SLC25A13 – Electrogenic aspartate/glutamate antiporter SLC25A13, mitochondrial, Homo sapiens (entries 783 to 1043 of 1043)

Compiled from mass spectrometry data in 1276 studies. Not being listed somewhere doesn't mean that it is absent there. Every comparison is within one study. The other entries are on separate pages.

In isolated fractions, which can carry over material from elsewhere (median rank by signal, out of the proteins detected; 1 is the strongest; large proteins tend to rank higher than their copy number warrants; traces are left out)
- myeloma plasma cells, cell surface  no. 280 of 2000 (1 study)
- L363 cells, cell surface  no. 350 of 3000 (1 study)
- MIA PaCa-2 cells, cell surface  no. 240 of 1300 (1 study)
- LAPC-4 cells, extracellular vesicles  no. 480 of 5600 (1 study)
- iPSC-derived motor neurons, synaptosomes  no. 420 of 3300 (1 study)
- H1299 cells, nuclear inclusions  no. 430 of 3300 (1 study)
- NCCIT cells, membranes  no. 440 of 3400 (1 study)
- adipocytes, mitochondria  no. 340 of 2000 (1 study)
- NGP cells, plasma membrane  no. 570 of 5500 (1 study)
- retina, RIPA buffer extract  no. 530 of 4600 (1 study)
- PC-3 cells, membranes  no. 560 of 4600 (1 study)
- fibroblasts, mitochondria  no. 410 of 2300 (1 study)
- neuroblastoma xenograft, plasma membrane  no. 560 of 4300 (1 study)
- HEK293 cells, soluble fraction  no. 570 of 4300 (1 study)
- Jurkat cells, nucleus  no. 380 of 1900 (1 study)
- MCF7 cells, nucleus  no. 280 of 980 (1 study)
- HT-1197 cells, amyloid fraction  no. 340 of 1500 (1 study)
- HEK293 cells, exported nanoparticle-condensate complexes  no. 450 of 2500 (1 study)
- SH-SY5Y cells, cell surface  no. 440 of 2300 (1 study)
- MIA PaCa-2 cells, membranes  no. 450 of 2300 (1 study)
- PANC-1 cells, cell surface  no. 360 of 1400 (1 study)
- HCT116 cells, membranes  no. 460 of 2400 (1 study)
- HEK293 cells, polysome fractions 11-20  no. 470 of 2300 (1 study)
- dermal fibroblasts, extracellular matrix  no. 370 of 1400 (1 study)
- K562 cells, NP-40-soluble fraction  no. 740 of 5400 (1 study)
- MOLM-13 cells, mitochondria  no. 460 of 2100 (1 study)
- AMO-1 cells, cell surface  no. 560 of 3000 (2 studies, 450 to 660)
- NCI-H358 cells in decellularized lung scaffold, extracellular matrix extract (Homo sapiens with Rattus norvegicus)  no. 560 of 3000 (1 study)
- U2OS cells, nucleus  no. 410 of 1600 (1 study)
- skin, amyloid fibril extract  no. 450 of 1900 (1 study)
- T128 cells, cell surface  no. 550 of 2800 (1 study)
- spinal cord, synaptoneurosomes  no. 790 of 5500 (1 study)
- EBV B lymphoblastoid cells, cell surface  no. 560 of 2700 (1 study)
- substantia nigra, neuromelanin granules  no. 450 of 1800 (1 study)
- MDA-MB-231 cells, membranes  no. 710 of 4300 (1 study)
- HCT116 cells, nucleus  no. 740 of 4700 (1 study)
- DOK cells, migrasomes  no. 520 of 2300 (1 study)
- U2OS cells, chromatin  no. 610 of 3100 (1 study)
- 16HBE14o- cells, microvesicles  no. 680 of 3800 (1 study)
- RPE1 cells, chromatin  no. 760 of 4600 (1 study)
- HEK293T cells, microsomes  no. 900 of 6400 (1 study)
- RS4;11 cells, cell surface  no. 580 of 2600 (1 study)
- fibroblasts, organelles  no. 930 of 6700 (1 study)
- umbilical vein endothelial cells, mitochondria  no. 620 of 2900 (1 study)
- K562 cells, mitochondria soluble fraction  no. 550 of 2200 (1 study)
- N/TERT keratinocytes, cell surface  no. 630 of 2800 (1 study)
- HEK293T cells, FUS droplets  no. 590 of 2400 (1 study)
- BEAS-2B cells, cytoplasm  no. 760 of 3800 (1 study)
- Huh7 cells, cytoplasm  no. 940 of 5700 (1 study)
- pancreatic cancer cell lines, cell surface  no. 740 of 3600 (1 study)
- pancreatic stellate cells, cell surface  no. 520 of 1800 (1 study)
- fibroblasts, organelles (Homo sapiens with Murine respirovirus)  no. 1100 of 6700 (1 study)
- BEL-1 cells, cell surface  no. 640 of 2300 (1 study)
- K562 cells, lysosomes  no. 810 of 3700 (1 study)
- HEK293F cells, nucleus  no. 980 of 5100 (1 study)
- HEK293T cells, lysosomes  no. 750 of 2700 (1 study)
- SEM cells, cell surface  no. 700 of 2400 (1 study)
- iPSC-derived cardiac fibroblast matrix, decellularized extracellular matrix  no. 1100 of 5700 (1 study)
- brain white matter, myelin  no. 990 of 4600 (1 study)
- virions (Zaire ebolavirus with Homo sapiens)  no. 900 of 3300 (1 study)
- NBL-S cells, plasma membrane  no. 1100 of 4800 (1 study)
- HEK293 cells, chromatin  no. 1100 of 4500 (1 study)
- cerebral cortex, microvessels  no. 1300 of 6100 (1 study)
- fibroblasts, nucleus  no. 1400 of 6600 (1 study)
- engineered vascular tissue, ECM-enriched extract (guanidine)  no. 1500 of 7800 (1 study)
- engineered vascular tissue, soluble extract  no. 1600 of 8100 (1 study)
- IMR-90 cells, insoluble fraction  no. 1500 of 7300 (1 study)
- fibroblasts, nucleus (Homo sapiens with Murine respirovirus)  no. 1500 of 6600 (1 study)
- IMR-90 cells, soluble fraction  no. 1800 of 7100 (1 study)
- A549 cells, late endosomes (Homo sapiens with Influenza A virus)  no. 2200 of 7200 (1 study)

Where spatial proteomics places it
- mitochondrion  U2OS cells, NCI-H1568 cells, NCI-H1975 cells, NCI-H2009 cells, NCI-H727 cells, MRC-5 cells, fibroblasts, HFFF2 cells, liver, HEK293 cells, SGBS adipocytes, THP-1 cells, iNeurons, iPSC-CMs, CFBE41o- cells, A549 cells

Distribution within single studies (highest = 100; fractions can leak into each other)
- biliary tract cancer cell lines 100, liver cancer cell lines 79, skin cancer cell lines 74, central nervous system cancer cell lines 69, down to bone cancer cell lines 27
- SK-BR-3 cells 100, LCC2 cells 58, HCC1187 cells 49, HCC1954 cells 49, down to HCC1937 cells 30
- SUM185PE cells 100, HCC2157 cells 85, BT-549 cells 57, HCC1599 cells 55, down to HCC1937 cells 38
- induced pluripotent stem cells 100, neural progenitor cells 39, cortical neurons 31
- hepatocytes 100, Kupffer cells 9, hepatic stellate cells 2, liver sinusoidal endothelial cells 2
- embryoid bodies 100, induced pluripotent stem cells 95, foreskin fibroblasts 43
- embryoid bodies 100, embryonic stem cells 84, foreskin fibroblasts 50
- embryoid bodies 100, embryonic stem cells 92, foreskin fibroblasts 53
- ACHN cells 100, A-498 cells 77, Caki-2 cells 68, Caki-1 cells 39, down to ECRF24 cells 12
- RS4;11 cells cell surface 100, EBV B lymphoblastoid cells cell surface 95, SEM cells cell surface 76, SUP-B15 cells cell surface 68, down to KOPN-8 cells cell surface 7
- SKM-1 cells 100, NB4 cells 99, U-937 cells 89, OCI-AML3 cells 89, down to SET-2 cells 39
- SK-MEL-3 cells 100, SH-4 cells 65, RPMI-7951 cells 47, G-361 cells 36, down to SK-MEL-1 cells 27
- MN-60 cells 100, SEM cells 92, Kasumi-2 cells 84, NALM-6 cells 83, down to 697 cells 18
- TT cells 100, SU.86.86 cells 58, KYSE-270 cells 36, COR-L24 cells 26
- AsPC-1 cells 100, PL45 cells 21, Hs 766T cells 17, MIA PaCa-2 cells 2
- embryonic stem cells 100, 2102Ep cells 80, foreskin fibroblasts 27
- Caco-2 cells membranes 100, SK-BR-3 cells membranes 74, PNT2 cells membranes 26
- NUGC cells 100, MKN cells 89, HFE cells 40
- fractions of trophectoderm stem cells: nanovesicles 100, whole 36
- SK-N-AS cells 100, HEK293T cells 80, CAL-33 cells 66, Jurkat cells 7
- adipocytes 100, stromal vascular fraction 69, white adipose tissue 42
- HEK293T cells 100, U2OS cells 76, RPE1 cells 43, HCT116 cells 25
- PLC/PRF/5 cells 100, SNU-182 cells 96, HuH-6 cells 81, Hep3B cells 80, down to PH5CH hepatocytes 34
- SK-MEL-2 cells 100, NCI-H2030 cells 57, NCI-H1975 cells 57, K562 cells 56, down to Jurkat cells 6
- AsPC-1 cells 100, PANC-1 cells 50, Panc 10.05 cells 41, HPAC cells 35, down to MIA PaCa-2 cells 17
- HepG2 cells 100, A549 cells 56, MCF7 cells 46, GAMG cells 45, down to Jurkat cells 7
- PLC/PRF/5 cells 100, SNU-182 cells 96, Huh-6 cells 82, Hep3B cells 80, down to PH5CM-LTb1 cells 23
- GIN31 cells 100, GIN28 cells 87, GIN8 cells 87, astrocytes 49
- KURAMOCHI cells 100, OVSAHO cells 45, A2780 cells 36, IGROV1 cells 35, down to ES-2 cells 12
- gastric tumor tissue 100, gastric tumor stroma 61, gastric tumor tissue immune cells 37
- MCF10A cells 100, BT-549 cells 40, MDA-MB-231 cells 38
- fractions of HEK293T cells: whole 100, REEP5-positive ER membrane vesicles 40, microsomes 25
- fractions of HEK293T cells: whole 100, SEC61b-positive ER membrane vesicles 58, microsomes 49
- fractions of MDA-MB-231 cells: motile vesicles 100, blebbisomes 89, large extracellular vesicles 68, small extracellular vesicles 1

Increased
- 22Rv1 prostate cancer cells vs benign RWPE-1 cells, both in MEM [human 22Rv1 prostate cancer cells vs human RWPE-1 benign prostate epithelial cells]: 2.1x (n=3)
- osteogenic induction for 14 days vs growth medium (day 0), mock control cells [human ASC/TERT1 adipose-derived mesenchymal stem cells carrying an empty vector]: 2.6x (n=3)
- EBV infection (2 days) vs uninfected [primary B cells isolated from human peripheral blood and cultured]: 1.5x (n=3)
- EBV infection (4 days) vs uninfected [primary B cells isolated from human peripheral blood and cultured]: 2.1x (n=3)
- EBV infection (7 days) vs uninfected [primary B cells isolated from human peripheral blood and cultured]: 1.9x (n=3)
- EBV infection (14 days) vs uninfected [primary B cells isolated from human peripheral blood and cultured]: 2.4x (n=3)
- EBV infection (28 days) vs uninfected [primary B cells isolated from human peripheral blood and cultured]: 2.7x (n=3)
- adipogenic differentiation (14 days) vs undifferentiated [human bone marrow-derived mesenchymal stromal cells expanded in culture]: 4.1x (n=5)
- development group (neonates and infants) vs children and adults [brain microvessels isolated from post-mortem human cortex]: 1.6x (n=10)
- 30 days of differentiation vs undifferentiated stem cells [human neocortex-derived neuroepithelial stem cell cultures]: 1.9x (n=3)
- 60 days of differentiation vs undifferentiated stem cells [human neocortex-derived neuroepithelial stem cell cultures]: 2.9x (n=3)
- 90 days of differentiation vs undifferentiated stem cells [human neocortex-derived neuroepithelial stem cell cultures]: 3x (n=3)
- 120 days of differentiation vs undifferentiated stem cells [human neocortex-derived neuroepithelial stem cell cultures]: 3.6x (n=2)
- rosiglitazone vs solvent control [adipocytes differentiated in culture from stromal vascular fraction cells of human subcutaneous adipose tissue]: 2.4x (n=7)
- p53 signature vs FOXJ1-negative epithelium [laser-microdissected epithelial cells from human fallopian tube lesions and high-grade serous carcinoma]: 1.6x (n=5)
- invasive carcinoma vs FOXJ1-negative epithelium [laser-microdissected epithelial cells from human fallopian tube lesions and high-grade serous carcinoma]: 1.7x (n=6)
- cerebral amyloid angiopathy vs non-demented controls (Braak 0-3) [frontal cortex tissue homogenates from human donors]: 1.5x (n=5)
- YRDC knockdown vs control knockdown, both in high threonine medium [human GSC456 glioblastoma stem cells]: 1.5x (n=4)
- gefitinib-resistant HCC827/GR vs parental HCC827 [human HCC827 lung adenocarcinoma cells]: 1.7x (n=3)
- E326K GCase overexpression vs empty vector [human Flp-In T-REx HEK293 cells inducibly expressing V5-FLAG-tagged GCase or empty vector]: 1.6x (n=2)
- day 12 of hepatogenic differentiation vs day 0 undifferentiated [human induced pluripotent stem cells undergoing hepatogenic differentiation]: 1.7x (n=4)
- day 12 of HC3X differentiation vs day 0 undifferentiated [human induced pluripotent stem cells undergoing hepatogenic differentiation]: 2.1x (n=4)
- day 20 of HC3X differentiation vs day 0 undifferentiated [human induced pluripotent stem cells undergoing hepatogenic differentiation]: 2.1x (n=4)
- HCMV infection (48 h) vs mock, in wild-type cells [human HFF-1 foreskin fibroblasts]: 1.7x (n=4)
- HCMV infection (72 h) vs mock, in wild-type cells [human HFF-1 foreskin fibroblasts]: 2.2x (n=4)
- HCMV infection (72 h) vs mock, in ZAP knockout cells [human HFF-1 foreskin fibroblasts]: 2x (n=4)
- venetoclax-azacitidine resistant subline vs parental [human HL-60 acute myeloid leukemia cells]: 1.7x (n=4)
- PHLDA1 silencing vs control shRNA [human IMR-32 neuroblastoma cells stably transduced with shRNA lentivirus]: 2x (n=5)
- induced hepatocytes vs iPSCs, both control [induced hepatocytes differentiated from human iPSCs in culture vs human induced pluripotent stem cells]: 1.5x (n=5)
- day 4 vs day 0 of neuronal differentiation [H9 human embryonic stem cells differentiating into induced neurons by NGN2 induction]: 1.4x (n=2)
- day 6 vs day 0 of neuronal differentiation [H9 human embryonic stem cells differentiating into induced neurons by NGN2 induction]: 1.8x (n=2)
- day 8 vs day 0 of neuronal differentiation [H9 human embryonic stem cells differentiating into induced neurons by NGN2 induction]: 1.9x (n=2)
- day 10 vs day 0 of neuronal differentiation [H9 human embryonic stem cells differentiating into induced neurons by NGN2 induction]: 2.1x (n=2); this study has 2 more such comparisons
- 9 days of differentiation vs undifferentiated iPSCs [human iPSC-derived NGN2-induced glial-free excitatory neurons (igNeurons) differentiated from iPSCs]: 1.7x (n=3)
- day 40 neurons vs undifferentiated iPSCs [human iPSC-derived NGN2-induced glial-free excitatory neurons (igNeurons) differentiated from iPSCs]: 2.5x (n=3)
- day 7 of neuronal induction vs undifferentiated iPSCs [human iPSC-derived cells carrying doxycycline-inducible NGN2, cultured feeder-free]: 1.5x (n=3)
- day 14 of neuronal induction vs undifferentiated iPSCs [human iPSC-derived cells carrying doxycycline-inducible NGN2, cultured feeder-free]: 1.7x (n=3)
- iPSC 201B7 vs parental dermal fibroblasts [human induced pluripotent stem cells 201B7 vs human dermal fibroblasts HDF1388 in culture]: 3x (n=3)
- day 7 of neuronal differentiation vs undifferentiated iPSCs [human KOLF2.1J iPSCs differentiated into neurons in culture]: 2.6x (n=5)
- day 10 of neuronal differentiation vs undifferentiated iPSCs [human KOLF2.1J iPSCs differentiated into neurons in culture]: 2x (n=5)
- day 14 of neuronal differentiation vs undifferentiated iPSCs [human KOLF2.1J iPSCs differentiated into neurons in culture]: 2.1x (n=5)
- day 21 of neuronal differentiation vs undifferentiated iPSCs [human KOLF2.1J iPSCs differentiated into neurons in culture]: 2.2x (n=5)
- day 28 of neuronal differentiation vs undifferentiated iPSCs [human KOLF2.1J iPSCs differentiated into neurons in culture]: 2.3x (n=5)
- day 5 vs day 0 of doxycycline-induced NGN3 differentiation [human NGN3-inducible iPSC-derived neurons (NGN3m line) differentiated in culture]: 1.7x (n=3)
- day 4 of differentiation vs day 0 iPSCs [human Ff-I01 iPSCs differentiated into hepatocyte-like cells in 2D culture]: 2.2x (n=2)
- day 7 of differentiation vs day 0 iPSCs [human Ff-I01 iPSCs differentiated into hepatocyte-like cells in 2D culture]: 2.6x (n=3)
- day 9 of differentiation vs day 0 iPSCs [human Ff-I01 iPSCs differentiated into hepatocyte-like cells in 2D culture]: 1.8x (n=3)
- day 11 of differentiation vs day 0 iPSCs [human Ff-I01 iPSCs differentiated into hepatocyte-like cells in 2D culture]: 2x (n=3); this study has 3 more such comparisons
- apical-out suspension culture vs Matrigel culture, both in differentiation medium for 6 days [human jejunal enteroids derived from adult stem cells]: 1.5x (n=4)
- hypoxia (1% O2, 48 h) vs normoxia at day 20 [iPSC-derived kidney organoids at day 20 of differentiation]: 1.7x (n=4)
- hepatocellular carcinoma vs intrahepatic cholangiocarcinoma on normal liver [fresh-frozen tumour tissue from patients with liver or bile duct cancers]: 5.5x (n=6)
- LNCaP prostate cancer cells vs benign RWPE-1 cells, both in MEM [human LNCaP prostate cancer cells vs human RWPE-1 benign prostate epithelial cells]: 1.7x (n=3)
- 10 nM R1881 vs ethanol vehicle [human LNCaP cells grown in charcoal-stripped serum medium]: 1.8x (n=3)
- compound T (48 h) vs DMSO [human LNCaP cells]: 1.6x (n=3)
- fibrotic uninvolved airways vs non-fibrotic control airways [airway cells laser-microdissected from human lung tissue sections]: 2.2x (n=6)
- fibrotic honeycomb airways vs non-fibrotic control airways [airway cells laser-microdissected from human lung tissue sections]: 1.9x (n=6)
- M1 macrophages vs monocytes [monocyte-derived myeloid cells from healthy human blood donors vs monocytes from healthy human blood donors]: 3.8x (n=3)
- M2 macrophages vs monocytes [monocyte-derived myeloid cells from healthy human blood donors vs monocytes from healthy human blood donors]: 3.7x (n=3)
- long-term estrogen-deprived (LTED) vs parental, both serum-starved and unstimulated [human MCF7 breast cancer cells]: 2x (n=3)
- long-term estrogen-deprived (LTED) cells in their own estrogen-free medium vs parental cells in normal medium [human MCF7 breast cancer cells]: 1.7x (n=3)
- long-term estrogen deprivation vs parental regular medium [human MCF7 breast cancer cells]: 1.9x (n=3)
- palbociclib (7 days) vs DMSO, serum-free medium for the last 24 h [human MDA-MB-231 breast cancer cells]: 1.3x (n=3)
- radioresistant vs parental (radiosensitive) [human MDA-MB-231 triple-negative breast cancer cells]: 2x (n=3)
- ALKAL2 with lorlatinib vs ALKAL2 alone, 24 h [human NB1 neuroblastoma cells]: 1.3x (n=2)
- RMC-7977 (168 h) vs DMSO [human PANC-1 pancreatic cancer cells]: 1.6x (n=3)
- pancreatoblastoma vs normal [formalin-fixed paraffin-embedded pancreas tissue from people]: 1.8x (n=9)
- day 59 duct-like organoids vs day 13 pancreatic progenitors [pancreatic cells differentiated in vitro from human embryonic stem cell line HUES8]: 1.5x (n=3)
- long-term zinc treatment vs untreated [human PC-3 prostate cancer cells]: 1.6x (n=3)
- day 18 vs day 0 of neuronal induction, 3D culture [human ReNcell neural stem cells differentiated into neurons]: 1.3x (n=2)
- retinoic acid in 10% FBS for 6 days vs undifferentiated [human SH-SY5Y neuroblastoma cells]: 1.7x (n=3)
- differentiation for 10 days vs undifferentiated, wild type [human SH-SY5Y neuroblastoma cells]: 2.1x (n=3)
- long-term endurance training vs untrained, in men [vastus lateralis skeletal muscle of adult men]: 1.3x (n=9)
- doxycycline-induced EWSR1-FLI1 knockdown vs untreated [human SK-ES-1 Ewing sarcoma cells with doxycycline-inducible EWSR1-FLI1 shRNA]: 1.6x (n=3)
- FB23-2 (8 µM, 24 h) vs DMSO [patient-derived SU-DIPGXIII diffuse midline glioma cells]: 1.9x (n=3)
- Semliki Forest virus infection vs mock [human THP-1 cells]: 1.5x (n=4)
- MVA infection (4 h) vs mock-infected (4 h) [PMA-differentiated human THP-1 macrophages]: 1.3x (n=2)
- MVA infection (12 h) vs mock-infected (12 h) [PMA-differentiated human THP-1 macrophages]: 1.7x (n=2)
- MVA infection with cytosine arabinoside (12 h) vs mock-infected (12 h) [PMA-differentiated human THP-1 macrophages]: 1.7x (n=2)
- PMA-differentiated M0 macrophages vs undifferentiated THP-1 monocytes [PMA-differentiated human THP-1 macrophages vs human THP-1 cells]: 1.8x (n=3)
- TA shRNA knockdown vs no knockdown, both with doxycycline for 9 days [human WaGa Merkel cell carcinoma cells]: 2.2x (n=3)
- TA shRNA knockdown vs wild type (10 days) [human WaGa Merkel cell carcinoma cells]: 1.7x (n=3)

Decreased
- BT-549 triple-negative breast cancer cells vs non-tumorigenic MCF-10A cells [human BT-549 breast cancer cells vs human MCF-10A breast epithelial cells]: 2.4x (n=9)
- ERRα shRNA knockdown vs control shRNA [human Caki-1 clear cell renal carcinoma cells]: 1.7x (n=3)
- hESC-macrophage engraftment vs no macrophages, day 3 [engineered cardiac microtissues from human embryonic stem cell-derived cardiomyocytes and fibroblasts]: 1.6x (n=7)
- day 43 vs day 0 of differentiation [human cerebral organoids derived from stem cells]: 1.5x (n=4)
- day 70 vs day 0 of differentiation [human cerebral organoids derived from stem cells]: 1.9x (n=4)
- day 120 vs day 0 of differentiation [human cerebral organoids derived from stem cells]: 1.9x (n=4)
- cortical organoids (IDMA medium) vs undifferentiated iPSCs [10-week cortical organoids differentiated from human induced pluripotent stem cells vs human induced pluripotent stem cells (UCLiOO017-A-1 line)]: 1.7x (n=3)
- HNF4A DNA-binding domain deletion vs wild type, at day 9 [hepatic progenitor cells (day 9 of differentiation) derived from human embryonic stem cells]: 1.7x (n=4)
- HNF4A DNA-binding domain deletion vs wild type, at day 16 [immature hepatocytes (day 16 of differentiation) derived from human embryonic stem cells]: 1.9x (n=4)
- 25 µM mitragynine (24 h) vs DMSO vehicle [human HT-29 colorectal adenocarcinoma cells]: 2x (n=5)
- 50 µM mitragynine (24 h) vs DMSO vehicle [human HT-29 colorectal adenocarcinoma cells]: 1.8x (n=5)
- Crohn's disease vs healthy control [intestinal biopsies (ileum or colon) from newly diagnosed, treatment-naive patients and healthy controls]: 1.9x (n=67)
- chronic BRAF-inhibitor resistant vs parental, both DMSO-treated [human K029A melanoma cells]: 2.3x (n=3)
- MYLIP knockdown vs non-targeting control [lysosomes isolated by Lyso-IP from human K562 CRISPRi cells (total lysosomal extract)]: 1.3x (n=3)
- chromophobe renal cell carcinoma tumour vs adjacent healthy kidney tissue [adjacent non-tumour kidney tissue from patients with chromophobe renal cell carcinoma]: 1.9x (n=10)
- day 34 vs day 22 of differentiation [kidney organoids differentiated from human induced pluripotent stem cells]: 2x (n=3)
- hepatocellular carcinoma tumor vs adjacent non-tumor tissue [liver tissue from patients with hepatocellular carcinoma]: 1.9x (n=124)
- lymphocyte-rich hepatocellular carcinoma vs adjacent normal tissue [formalin-fixed paraffin-embedded liver tissue from patients with hepatocellular carcinoma]: 2x (n=13)
- severe alcohol-related hepatitis vs healthy liver [RIPA-soluble protein fraction of human liver tissue]: 3.3x (n=11)
- alcohol-related cirrhosis vs healthy liver [RIPA-soluble protein fraction of human liver tissue]: 2.8x (n=11)
- severe alcohol-related hepatitis vs alcohol-related cirrhosis [RIPA-insoluble protein fraction of human liver tissue]: 2x (n=11)
- CL1-5 cell line vs CL1-0 cell line [membrane proteins from human lung adenocarcinoma cell lines]: 2.8x (n=3)
- cisplatin-resistant vs cisplatin-sensitive [human MDA-MB-231 triple-negative breast cancer cells]: 1.6x (n=3)
- MDA-MB-231 triple-negative breast cancer cells vs non-tumorigenic MCF-10A cells [human MDA-MB-231 breast cancer cells vs human MCF-10A breast epithelial cells]: 2.6x (n=9)
- PMA (96 h) vs untreated [human MO3.13 oligodendroglial cell line]: 1.6x (n=3)
- PMA vs untreated [human MO3.13 oligodendroglial cell line]: 1.5x (n=3)
- day 10 vs day 1 of differentiation, with IGF1 [primary human myotubes differentiated in culture from skeletal muscle myoblasts in serum-free medium]: 1.8x (n=4)
- neural progenitor cells vs pluripotent stem cells [neural progenitor cells differentiated from human induced pluripotent stem cells vs human induced pluripotent stem cells]: 2.5x (n=6)
- 48 h after enzymatic dissociation vs undissociated monolayer [human induced pluripotent stem cell-derived retinal pigment epithelium monolayers]: 1.7x (n=3)
- periprosthetic joint infection vs non-infectious arthroplasty failure [sonicate fluid from arthroplasty components removed at revision surgery from people]: 3.5x (n=24)
- SW620 vs SW480 cells [human SW620 colorectal adenocarcinoma cells vs human SW480 colorectal adenocarcinoma cells]: 1.3x (n=3)
- temozolomide for 6 days vs untreated [human U251 glioblastoma cells under continuous temozolomide treatment]: 1.5x (n=5)
- CPSF6 knockdown vs non-silencing control, both at 37 °C [human U-2 OS osteosarcoma cells]: 2.3x (n=4)
- CPSF6 knockdown vs non-silencing control, both at 32 °C [human U-2 OS osteosarcoma cells]: 1.8x (n=4)
- CPSF6 knockdown vs non-silencing control, both at 39 °C [human U-2 OS osteosarcoma cells]: 2.2x (n=4)
- reconditioning with whole blood vs decellularized [tissue-engineered human veins]: 1.3x (n=15)

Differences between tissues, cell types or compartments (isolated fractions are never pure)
- embryonal carcinoma cells vs foreskin fibroblasts [Homo sapiens]: 3x higher (n=3)
- density fraction 7 (mitochondria-enriched EVs) vs fraction 4 (endo-lysosomal-enriched EVs) [extracellular vesicles isolated by density gradient from postmortem brain tissue of individuals with Alzheimer's disease]: 2.6x higher (n=8)
- density fraction 8 vs fraction 1 [extracellular vesicles isolated by density gradient from postmortem brain tissue of individuals with Alzheimer's disease]: 14x higher (n=5)
- immune-enriched vs tumor-enriched cellular neighborhood [archival FFPE triple-negative breast cancer tissue, laser-microdissected cellular neighborhoods]: 1.8x lower (n=4)
- cancer-associated fibroblasts vs cancer cell lines [Homo sapiens]: 2x lower (n=3)
- membrane/organelle fraction vs cytosol, resting cells [Homo sapiens CD4+ T cells]: 2.9x higher (n=3)
- isolated cerebral vessels vs bulk cortical tissue [cortical brain tissue of healthy adult humans]: 2x higher (n=4)
- nucleus vs cytoplasm in mock-infected cells [Homo sapiens cultured cells]: 1.5x higher (n=4)
- cultured fibroblasts vs cultured keratinocytes [Homo sapiens]: 3x lower (n=5)
- embryonic stem cells vs foreskin fibroblasts [Homo sapiens]: 3.8x higher (n=3)
- fibroblasts vs embryonic stem cells [Homo sapiens]: 4.4x lower (n=3)
- fibroblasts vs iPSCs [Homo sapiens]: 2.2x lower (n=3)
- foreskin fibroblasts vs H9 embryonic stem cells [Homo sapiens]: 1.7x lower (n=3)
- foreskin fibroblasts vs HS980 embryonic stem cells [Homo sapiens]: 1.7x lower (n=3)
- tumor cell regions vs cancer-associated fibroblast regions [Homo sapiens]: 1.6x higher (n=3)
- HCT116 vs HCT15 cells, both with BSA vehicle [Homo sapiens]: 2.1x lower (n=6)
- nuclear fraction vs cytoplasmic fraction [Homo sapiens HEK293F cells]: 3.2x higher (n=4)
- microsomes vs cell lysate [human HEK293T cells expressing cleavable epitope-tagged REEP5]: 2.9x lower (n=3)
- microsomes vs cell lysate [human HEK293T cells expressing cleavable epitope-tagged SEC61b]: 2.1x lower (n=3)
- hepatic stellate cells vs hepatocytes [Homo sapiens]: 32x lower (n=3)
- HepG2 cells vs PH5CH hepatocytes [Homo sapiens]: 2.2x higher (n=3)
- HT-29 cells vs iPSCs [Homo sapiens]: 1.4x lower (n=3)
- Huh-7 Lunet hepatoma cells vs HEK293 cells [Homo sapiens]: 1.6x higher (n=4)
- HUVECs vs iPSCs [Homo sapiens]: 2.6x lower (n=3)
- KURAMOCHI vs OVSAHO cells [Homo sapiens]: 2.2x higher (n=6)
- KURAMOCHI vs NIHOVCAR3 cells [Homo sapiens]: 3.1x higher (n=6)
- KURAMOCHI vs CAOV3 cells [Homo sapiens]: 3.2x higher (n=6)
- liver sinusoidal endothelial cells vs hepatocytes [Homo sapiens]: 35x lower (n=3)
- blood vessels vs alveoli [laser-microdissected formalin-fixed paraffin-embedded lung sections from people with idiopathic pulmonary fibrosis]: 7.4x higher (n=3)
- MoVes vs small EVs [extracellular vesicles from human MDA-MB-231 breast cancer cells]: 170x higher (n=3)
- stroma vs tumor epithelium [Homo sapiens]: 2.4x lower (n=15)
- PC3 vs 22RV1 cells, both vehicle controls in full medium [Homo sapiens]: 1.9x higher (n=2)
- RKO cells vs iPSCs [Homo sapiens]: 1.6x lower (n=3)
- SCC-25 cells vs HSC-6 cells [Homo sapiens]: 2.2x higher (n=3)
- small extracellular vesicles vs cell lysate [human SW480 colorectal cancer cells]: quantified only in SW480 lysate (n=3)
- small membrane-bound remnants vs cell lysate [human SW480 colorectal cancer cells]: 2.2x lower (n=3)
- small membrane-bound remnants vs cell lysate [human SW620 colorectal cancer cells]: 2.7x lower (n=3)
- extruded nanovesicles vs whole cell lysate [Homo sapiens trophectoderm stem cells]: 2.3x higher (n=5)
- extracellular vesicles vs whole cell lysate [Homo sapiens trophectoderm stem cells]: 2.8x lower (n=6)